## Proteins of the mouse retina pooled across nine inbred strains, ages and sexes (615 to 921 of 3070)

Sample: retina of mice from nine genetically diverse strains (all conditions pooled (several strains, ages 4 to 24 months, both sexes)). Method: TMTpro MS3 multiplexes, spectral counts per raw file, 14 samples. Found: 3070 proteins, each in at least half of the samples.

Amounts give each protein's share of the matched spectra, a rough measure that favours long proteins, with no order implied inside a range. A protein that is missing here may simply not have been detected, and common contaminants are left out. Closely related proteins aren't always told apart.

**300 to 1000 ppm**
gene_name	accession	protein_name
Acad8	Q9D7B6	Isobutyryl-CoA dehydrogenase, mitochondrial
Acadvl	P50544	Very long-chain specific acyl-CoA dehydrogenase, mitochondrial
Aco1	P28271	Cytoplasmic aconitate hydratase
Acot7	Q91V12	Cytosolic acyl coenzyme A thioester hydrolase
Acsl1	P41216	Long-chain-fatty-acid--CoA ligase 1
Acta1	P68134	Actin, alpha skeletal muscle
Actn1	Q7TPR4	Alpha-actinin-1
Acyp1	P56376	Acylphosphatase-1
Adprh	P54923	ADP-ribosylhydrolase ARH1
Aifm1	Q9Z0X1	Apoptosis-inducing factor 1, mitochondrial
Aipl1	Q924K1	Aryl-hydrocarbon-interacting protein-like 1
Akr7a2	Q8CG76	Aflatoxin B1 aldehyde reductase member 2
Aldh1l1	Q8R0Y6	Cytosolic 10-formyltetrahydrofolate dehydrogenase
Aldh2	P47738	Aldehyde dehydrogenase, mitochondrial
Aldh3a1	P47739	Aldehyde dehydrogenase, dimeric NADP-preferring
Alg2	Q9DBE8	Alpha-1,3/1,6-mannosyltransferase ALG2
Aqp4	P55088	Aquaporin-4
Arf1	P84078	ADP-ribosylation factor 1
ARHGAP1	A0A2X0SSA9	ARHGAP1
Arhgdia	Q99PT1	Rho GDP-dissociation inhibitor 1
Arl6ip5	Q8R5J9	PRA1 family protein 3
Arl8a	Q8VEH3	ADP-ribosylation factor-like protein 8A
Arpc1a	Q9R0Q6	Actin-related protein 2/3 complex subunit 1A
Arpc4	P59999	Actin-related protein 2/3 complex subunit 4
Asl	Q91YI0	Argininosuccinate lyase
Atic	Q9CWJ9	Bifunctional purine biosynthesis protein ATIC
Atp5mf	P56135	ATP synthase F(0) complex subunit f, mitochondrial
Atp6v1d	P57746	V-type proton ATPase subunit D
Atxn10	P28658	Ataxin-10
Bcat1	P24288	Branched-chain-amino-acid aminotransferase, cytosolic
Bphl	Q8R164	Serine hydrolase BPHL
Bpnt1	Q9Z0S1	3'(2'),5'-bisphosphate nucleotidase 1
Cab39	Q06138	Calcium-binding protein 39
Cacybp	Q9CXW3	Calcyclin-binding protein
Calu	O35887	Calumenin
Camk2b	P28652	Calcium/calmodulin-dependent protein kinase type II subunit beta
Capn2	O08529	Calpain-2 catalytic subunit
Capza2	P47754	F-actin-capping protein subunit alpha-2
Capzb	P47757	F-actin-capping protein subunit beta
Cbx3	P23198	Chromobox protein homolog 3
Cdc37	Q61081	Hsp90 co-chaperone Cdc37
Cds2	Q99L43	Phosphatidate cytidylyltransferase 2
Ckap5	A2AGT5	Cytoskeleton-associated protein 5
Clasp2	Q8BRT1	CLIP-associating protein 2
Clic1	Q9Z1Q5	Chloride intracellular channel protein 1
Cmpk1	Q9DBP5	UMP-CMP kinase
Col4a2	P08122	Collagen alpha-2(IV) chain
Copb2	O55029	Coatomer subunit beta'
Copg1	Q9QZE5	Coatomer subunit gamma-1
Cops5	O35864	COP9 signalosome complex subunit 5
Coro1c	Q9WUM4	Coronin-1C
Coro2b	Q8BH44	Coronin-2B
Cox5a	P12787	Cytochrome c oxidase subunit 5A, mitochondrial
Cox5b	P19536	Cytochrome c oxidase subunit 5B, mitochondrial
Cox6c	Q9CPQ1	Cytochrome c oxidase subunit 6C
Cplx4	Q80WM3	Complexin-4
Cpsf7	Q8BTV2	Cleavage and polyadenylation specificity factor subunit 7
Cpt2	P52825	Carnitine O-palmitoyltransferase 2, mitochondrial
Crygc	Q61597	Gamma-crystallin C
Cryz	P47199	Quinone oxidoreductase
Ctbp1	O88712	C-terminal-binding protein 1
Cttn	Q60598	Src substrate cortactin
Cyb5r3	Q9DCN2	NADH-cytochrome b5 reductase 3
Cyc1	Q9D0M3	Cytochrome c1, heme protein, mitochondrial
Cyfip2	Q5SQX6	Cytoplasmic FMR1-interacting protein 2
Cygb	Q9CX80	Cytoglobin
Dbi	P31786	Acyl-CoA-binding protein
Dbnl	Q62418	Drebrin-like protein
Ddah2	Q99LD8	Putative hydrolase DDAH2
Ddost	O54734	Dolichyl-diphosphooligosaccharide--protein glycosyltransferase 48 kDa subunit
Ddx6	P54823	Probable ATP-dependent RNA helicase DDX6
Dlg4	Q62108	Disks large homolog 4
Dlst	Q9D2G2	Dihydrolipoyllysine-residue succinyltransferase component of 2-oxoglutarate dehydrogenase complex, mitochondrial
Dnaja2	Q9QYJ0	DnaJ homolog subfamily A member 2
Dnajc8	Q6NZB0	DnaJ homolog subfamily C member 8
Dnajc9	Q91WN1	DnaJ homolog subfamily C member 9
Dpp3	Q99KK7	Dipeptidyl peptidase 3
Echs1	Q8BH95	Enoyl-CoA hydratase, mitochondrial
Eef1b	O70251	Elongation factor 1-beta
Eif2s1	Q6ZWX6	Eukaryotic translation initiation factor 2 subunit 1
Eif3c	Q8R1B4	Eukaryotic translation initiation factor 3 subunit C
Eif4g2	Q62448	Eukaryotic translation initiation factor 4 gamma 2
Eif5a	P63242	Eukaryotic translation initiation factor 5A-1
Elob	P62869	Elongin-B
Epm2aip1	Q8VEH5	EPM2A-interacting protein 1
Esrrb	Q61539	Steroid hormone receptor ERR2
Etfa	Q99LC5	Electron transfer flavoprotein subunit alpha, mitochondrial
Ewsr1	Q61545	RNA-binding protein EWS
Ezr	P26040	Ezrin
Faim	Q9WUD8	Fas apoptotic inhibitory molecule 1
Fam98b	Q80VD1	Protein FAM98B
Farsa	Q8C0C7	Phenylalanine--tRNA ligase alpha subunit
Fbl	P35550	rRNA 2'-O-methyltransferase fibrillarin
Fis1	Q9CQ92	Mitochondrial fission 1 protein
Fryl	F8VQ05	FRY like transcription coactivator
Gad1	P48318	Glutamate decarboxylase 1
Gad2	P48320	Glutamate decarboxylase 2
Gk	Q64516	Glycerol kinase
Glg1	Q61543	Golgi apparatus protein 1
Gnai2	P08752	Guanine nucleotide-binding protein G(i) subunit alpha-2
Gnas	Q6R0H7	Guanine nucleotide-binding protein G(s) subunit alpha isoforms XLas
Gnat2	P50149	Guanine nucleotide-binding protein G(t) subunit alpha-2
Gphn	Q8BUV3	Gephyrin
Gpm6a	P35802	Neuronal membrane glycoprotein M6-a
Gps1	Q99LD4	COP9 signalosome complex subunit 1
Gpx4	O70325	Phospholipid hydroperoxide glutathione peroxidase GPX4
Grifin	Q9D1U0	Grifin
Guca1a	P43081	Guanylyl cyclase-activating protein 1
Gucy1a1	Q9ERL9	Guanylate cyclase soluble subunit alpha-1
H1-1	P43275	Histone H1.1
H1-5	P43276	Histone H1.5
Hacd3	Q8K2C9	Very-long-chain (3R)-3-hydroxyacyl-CoA dehydratase 3
Hadh	Q61425	Hydroxyacyl-coenzyme A dehydrogenase, mitochondrial
Hars1	Q61035	Histidine--tRNA ligase, cytoplasmic
Hdgfl3	Q9JMG7	Hepatoma-derived growth factor-related protein 3
Hibadh	Q99L13	3-hydroxyisobutyrate dehydrogenase, mitochondrial
Hibch	Q8QZS1	3-hydroxyisobutyryl-CoA hydrolase, mitochondrial
Hmgn1	P18608	Non-histone chromosomal protein HMG-14
Hmgn2	P09602	Non-histone chromosomal protein HMG-17
Hnrnpa0	Q9CX86	Heterogeneous nuclear ribonucleoprotein A0
Hnrnpf	Q9Z2X1	Heterogeneous nuclear ribonucleoprotein F
Hnrnpll	Q921F4	Heterogeneous nuclear ribonucleoprotein L-like
Hnrnpul1	Q8VDM6	Heterogeneous nuclear ribonucleoprotein U-like protein 1
Hpca	P84075	Neuron-specific calcium-binding protein hippocalcin
Hsd17b12	O70503	Very-long-chain 3-oxoacyl-CoA reductase
Hspe1	Q64433	10 kDa heat shock protein, mitochondrial
Htatsf1	Q8BGC0	17S U2 SnRNP complex component HTATSF1
Iars2	Q8BIJ6	Isoleucine--tRNA ligase, mitochondrial
Idh3g	P70404	Isocitrate dehydrogenase [NAD] subunit gamma 1, mitochondrial
Ilf2	Q9CXY6	Interleukin enhancer-binding factor 2
Impg2	Q80XH2	Interphotoreceptor matrix proteoglycan 2
Ipo7	Q9EPL8	Importin-7
Kars1	Q99MN1	Lysine--tRNA ligase
Kcnb1	Q03717	Potassium voltage-gated channel subfamily B member 1
Khdrbs1	Q60749	KH domain-containing, RNA-binding, signal transduction-associated protein 1
Kif2a	P28740	Kinesin-like protein KIF2A
Lamb2	Q61292	Laminin subunit beta-2
Lancl2	Q9JJK2	LanC-like protein 2
Lasp1	Q61792	LIM and SH3 domain protein 1
Lin7a	Q8JZS0	Protein lin-7 homolog A
Lrrc59	Q922Q8	Leucine-rich repeat-containing protein 59
Luc7l2	Q7TNC4	Putative RNA-binding protein Luc7-like 2
Lyar	Q08288	Cell growth-regulating nucleolar protein
Mapre2	Q8R001	Microtubule-associated protein RP/EB family member 2
Mapt	P10637	Microtubule-associated protein tau
Marcks	P26645	Myristoylated alanine-rich C-kinase substrate
Mars1	Q68FL6	Methionine--tRNA ligase, cytoplasmic
Me2	Q99KE1	NAD-dependent malic enzyme, mitochondrial
Mif	P34884	Macrophage migration inhibitory factor
Mpst	Q99J99	3-mercaptopyruvate sulfurtransferase
Myh14	Q6URW6	Myosin-14
Nae1	Q8VBW6	NEDD8-activating enzyme E1 regulatory subunit
Nampt	Q99KQ4	Nicotinamide phosphoribosyltransferase
Napa	Q9DB05	Alpha-soluble NSF attachment protein
Napg	Q9CWZ7	Gamma-soluble NSF attachment protein
Ncdn	Q9Z0E0	Neurochondrin
Nceh1	Q8BLF1	Neutral cholesterol ester hydrolase 1
Nckap1	P28660	Nck-associated protein 1
Ndufa4	Q62425	Cytochrome c oxidase subunit NDUFA4
Ndufa5	Q9CPP6	NADH dehydrogenase [ubiquinone] 1 alpha subcomplex subunit 5
Ndufa8	Q9DCJ5	NADH dehydrogenase [ubiquinone] 1 alpha subcomplex subunit 8
Ndufb10	Q9DCS9	NADH dehydrogenase [ubiquinone] 1 beta subcomplex subunit 10
Ndufs8	Q8K3J1	NADH dehydrogenase [ubiquinone] iron-sulfur protein 8, mitochondrial
Ndufv2	Q9D6J6	NADH dehydrogenase [ubiquinone] flavoprotein 2, mitochondrial
Nefl	P08551	Neurofilament light polypeptide
Nmt1	O70310	Glycylpeptide N-tetradecanoyltransferase 1
Nptn	P97300	Neuroplastin
Ntm	Q99PJ0	Neurotrimin
Nup205	Q6ZQG1	MKIAA0225 protein
Oard1	Q8R5F3	ADP-ribose glycohydrolase OARD1
Oga	Q9EQQ9	Protein O-GlcNAcase
Ogt	Q8CGY8	UDP-N-acetylglucosamine--peptide N-acetylglucosaminyltransferase 110 kDa subunit
Ola1	Q9CZ30	Obg-like ATPase 1
Oplah	Q8K010	5-oxoprolinase
Osbpl1a	Q91XL9	Oxysterol-binding protein-related protein 1
Oxr1	Q4KMM3	Oxidation resistance protein 1
Pacsin2	Q9WVE8	Protein kinase C and casein kinase substrate in neurons protein 2
Padi2	Q08642	Protein-arginine deiminase type-2
Pafah1b2	Q61206	Platelet-activating factor acetylhydrolase IB subunit alpha2
Paics	Q9DCL9	Bifunctional phosphoribosylaminoimidazole carboxylase/phosphoribosylaminoimidazole succinocarboxamide synthetase
Pals2	Q9JLB0	Protein PALS2
Pc	Q05920	Pyruvate carboxylase, mitochondrial
Pcbp1	P60335	Poly(rC)-binding protein 1
Pdcd6ip	Q9WU78	Programmed cell death 6-interacting protein
Pdia6	Q922R8	Protein disulfide-isomerase A6
Pds5b	Q4VA53	Sister chromatid cohesion protein PDS5 homolog B
Pfn1	P62962	Profilin-1
Pfn2	Q9JJV2	Profilin-2
Pgp	Q8CHP8	Glycerol-3-phosphate phosphatase
Pgrmc1	O55022	Membrane-associated progesterone receptor component 1
Phpt1	Q9DAK9	14 kDa phosphohistidine phosphatase
Phyhipl	Q8BGT8	Phytanoyl-CoA hydroxylase-interacting protein-like
Pi4ka	E9Q3L2	Phosphatidylinositol 4-kinase alpha
Pnn	O35691	Pinin
Por	P37040	NADPH--cytochrome P450 reductase
Ppa2	Q91VM9	Inorganic pyrophosphatase 2, mitochondrial
Ppm1a	P49443	Protein phosphatase 1A
Ppp2r5d	Q7TNL5	Serine/threonine-protein phosphatase 2A 56 kDa regulatory subunit
Prkar2b	P31324	cAMP-dependent protein kinase type II-beta regulatory subunit
Prkcsh	O08795	Glucosidase 2 subunit beta
Prmt1	Q9JIF0	Protein arginine N-methyltransferase 1
Prpf6	Q91YR7	Pre-mRNA-processing factor 6
Prxl2a	Q9CYH2	Peroxiredoxin-like 2A
Psap	Q61207	Prosaposin
Psma2	P49722	Proteasome subunit alpha type-2
Psma3	O70435	Proteasome subunit alpha type-3
Psmb3	Q9R1P1	Proteasome subunit beta type-3
Psmb4	P99026	Proteasome subunit beta type-4
Psmb5	O55234	Proteasome subunit beta type-5
Psmb6	Q60692	Proteasome subunit beta type-6
Psmb7	P70195	Proteasome subunit beta type-7
Psmc2	P46471	26S proteasome regulatory subunit 7
Psmc3	O88685	26S proteasome regulatory subunit 6A
Psmc6	P62334	26S proteasome regulatory subunit 10B
Psmd11	Q8BG32	26S proteasome non-ATPase regulatory subunit 11
Psmd13	Q9WVJ2	26S proteasome non-ATPase regulatory subunit 13
Psmd3	P14685	26S proteasome non-ATPase regulatory subunit 3
Psmd5	Q8BJY1	26S proteasome non-ATPase regulatory subunit 5
Ptges3	Q9R0Q7	Prostaglandin E synthase 3
Ptms	Q9D0J8	Parathymosin
Ptpn11	P35235	Tyrosine-protein phosphatase non-receptor type 11
Puf60	Q3UEB3	Poly(U)-binding-splicing factor PUF60
Qars1	Q8BML9	Glutamine--tRNA ligase
Qdpr	Q8BVI4	Dihydropteridine reductase
Rab10	P61027	Ras-related protein Rab-10
Rab2a	P53994	Ras-related protein Rab-2A
Rab5a	Q9CQD1	Ras-related protein Rab-5A
Rab6a	P35279	Ras-related protein Rab-6A
Rad23b	P54728	UV excision repair protein RAD23 homolog B
Rbm39	Q8VH51	RNA-binding protein 39
Rbp1	Q00915	Retinol-binding protein 1
Rgs6	Q9Z2H2	Regulator of G-protein signaling 6
Rhot2	Q8JZN7	Mitochondrial Rho GTPase 2
Rida	P52760	2-iminobutanoate/2-iminopropanoate deaminase
RO60	O08848	RNA-binding protein Ro60
Rph3a	P47708	Rabphilin-3A
Rpl10a	P53026	Large ribosomal subunit protein uL1
Rpl12	P35979	Large ribosomal subunit protein uL11
Rpl13a	P19253	Large ribosomal subunit protein uL13
Rpl15	Q9CZM2	Large ribosomal subunit protein eL15
Rpl17	Q9CPR4	Large ribosomal subunit protein uL22
Rpl18a	P62717	Large ribosomal subunit protein eL20
Rpl26	P61255	Large ribosomal subunit protein uL24
Rpl27a	P14115	Large ribosomal subunit protein uL15
Rpl28	P41105	Large ribosomal subunit protein eL28
Rps11	P62281	Small ribosomal subunit protein uS17
Rps6	P62754	Small ribosomal subunit protein eS6
Ruvbl1	P60122	RuvB-like 1
Sacm1l	Q9EP69	Phosphatidylinositol-3-phosphatase SAC1
Sarm1	Q6PDS3	NAD(+) hydrolase SARM1
Sccpdh	Q8R127	Saccharopine dehydrogenase-like oxidoreductase
Scp2	P32020	Sterol carrier protein 2
Sec22b	O08547	Vesicle-trafficking protein SEC22b
Sec23a	Q01405	Protein transport protein Sec23A
Septin8	Q8CHH9	Septin-8
Serbp1	Q9CY58	SERPINE1 mRNA-binding protein 1
Set	Q9EQU5	Protein SET
Slc27a1	Q60714	Long-chain fatty acid transport protein 1
Slc2a1	P17809	Solute carrier family 2, facilitated glucose transporter member 1
Slc32a1	O35633	Vesicular inhibitory amino acid transporter
Slc6a1	P31648	Sodium- and chloride-dependent GABA transporter 1
Sms	P97355	Spermine synthase
Smu1	Q3UKJ7	WD40 repeat-containing protein SMU1
Snd1	Q78PY7	Staphylococcal nuclease domain-containing protein 1
Snrnp70	Q62376	U1 small nuclear ribonucleoprotein 70 kDa
Snrpa	Q62189	U1 small nuclear ribonucleoprotein A
Snrpd3	P62320	Small nuclear ribonucleoprotein Sm D3
Snx12	O70493	Sorting nexin-12
Sod2	P09671	Superoxide dismutase [Mn], mitochondrial
Srsf2	Q62093	Serine/arginine-rich splicing factor 2
Sub1	P11031	Activated RNA polymerase II transcriptional coactivator p15
Syp	Q62277	Synaptophysin
Tbcb	Q9D1E6	Tubulin-folding cofactor B
Tcerg1	Q8CGF7	Transcription elongation regulator 1
Tecr	Q9CY27	Very-long-chain enoyl-CoA reductase
Tfg	Q9Z1A1	TFG protein
Thrap3	Q569Z6	Thyroid hormone receptor-associated protein 3
Timm44	O35857	Mitochondrial import inner membrane translocase subunit TIM44
Tma7	Q8K003	Translation machinery-associated protein 7
Tmed2	Q9R0Q3	Transmembrane emp24 domain-containing protein 2
Tmpo	Q61029	Lamina-associated polypeptide 2, isoforms beta/delta/epsilon/gamma
Tom1l2	Q5SRX1	TOM1-like protein 2
Tppp	Q7TQD2	Tubulin polymerization-promoting protein
Trnt1	Q8K1J6	CCA tRNA nucleotidyltransferase 1, mitochondrial
Tsn	Q62348	Translin
Tubb3	Q9ERD7	Tubulin beta-3 chain
Tubb4a	Q9D6F9	Tubulin beta-4A chain
Txn	P10639	Thioredoxin
Txnl1	Q8CDN6	Thioredoxin-like protein 1
U2af1	Q9D883	Splicing factor U2AF 35 kDa subunit
U2af2	P26369	Splicing factor U2AF 65 kDa subunit
Ube2l3	P68037	Ubiquitin-conjugating enzyme E2 L3
Ube2m	P61082	NEDD8-conjugating enzyme Ubc12
Ubqln2	Q9QZM0	Ubiquilin-2
Ubr4	A2AN08	E3 ubiquitin-protein ligase UBR4
Ugp2	Q91ZJ5	UTP--glucose-1-phosphate uridylyltransferase
Upf1	Q9EPU0	Regulator of nonsense transcripts 1
Uqcrb	Q9D855	Cytochrome b-c1 complex subunit 7
Vapb	Q9QY76	Vesicle-associated membrane protein-associated protein B
Vsnl1	P62761	Visinin-like protein 1
Vwa5a	Q99KC8	von Willebrand factor A domain-containing protein 5A
Wbp2	P97765	WW domain-binding protein 2
Xpnpep1	Q6P1B1	Xaa-Pro aminopeptidase 1
Ybx1	P62960	Y-box-binding protein 1
Ywhab	Q9CQV8	14-3-3 protein beta/alpha
Ywhah	P68510	14-3-3 protein eta
Znf512	Q69Z99	Zinc finger protein 512